Title: Ventricular lipids in male mice heterozygous for a constitutively active PI3K transgene versus non-transgenic

Ventricles were taken from about 20-week-old male FVB/N mice. One group carries a single copy of a heart-specific, constitutively active class IA PI3K transgene and the other no transgene. Increased PI3K signalling enlarges the heart in a dose-dependent manner. Lipids were measured by targeted LC-MS/MS.

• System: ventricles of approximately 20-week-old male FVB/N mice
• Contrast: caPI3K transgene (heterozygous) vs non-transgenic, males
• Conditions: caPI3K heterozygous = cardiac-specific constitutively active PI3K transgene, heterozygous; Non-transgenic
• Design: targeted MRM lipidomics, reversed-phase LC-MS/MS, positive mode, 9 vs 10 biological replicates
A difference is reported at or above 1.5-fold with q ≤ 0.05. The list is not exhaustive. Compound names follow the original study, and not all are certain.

Of 620 compounds compared, 5 were higher and 1 lower in “caPI3K heterozygous” than in “Non-transgenic”.

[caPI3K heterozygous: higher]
• TG 56:8 [1.7x, 9/9 agree, q=0.04]
• TG 56:6 [1.6x, 9/9 agree, q=0.04]
• PC P-16:0/18:1 [1.6x, 9/9 agree, q=0.0002]
• TG 56:7 [1.6x, 9/9 agree, q=0.04]
• PE O-18:1/18:2 [1.5x, 9/9 agree, q=0.04]

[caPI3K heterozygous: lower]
• Hex2Cer 18:2;O2/16:0 [2.5x, 9/9 agree, q=0.04]

Polyunsaturated triacylglycerols (TG 56:6 to 56:8) and the plasmalogen PC P-16:0/18:1 increase. The one decrease is Hex2Cer 18:2;O2/16:0.